== Drosophila melanogaster Hsp22 Heat shock protein 22 ==

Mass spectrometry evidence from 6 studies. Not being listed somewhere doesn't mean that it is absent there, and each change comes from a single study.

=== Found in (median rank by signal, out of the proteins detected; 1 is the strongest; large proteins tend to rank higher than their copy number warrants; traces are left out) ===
flight muscle — #370 of 2200 (1 study)
head — #2100 of 3600 (2 studies, 690 to 3400)
larva — #2800 of 5100 (2 studies, 2800 to 2900)
prepupa — #3800 of 6900 (1 study)

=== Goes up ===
POLγ exonuclease-deficient mtDNA mutator vs tamas wild-type control, in fat body of third instar Drosophila melanogaster larvae: 3.6× (n=4)
POLγ exonuclease-deficient mtDNA mutator vs tamas wild-type control, in whole third instar Drosophila melanogaster larvae: 3× (n=4)
Lsp2 knockdown vs control, in Drosophila melanogaster prepupae: 5.6× (n=6)
Fl(2)d knockdown vs lacZ control knockdown, in Drosophila S2R+ cells: 2.2× (n=4)

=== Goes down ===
Lsp2 RNAi vs lacZ RNAi control, in adult female Drosophila melanogaster at day 4: 3.5× (n=6)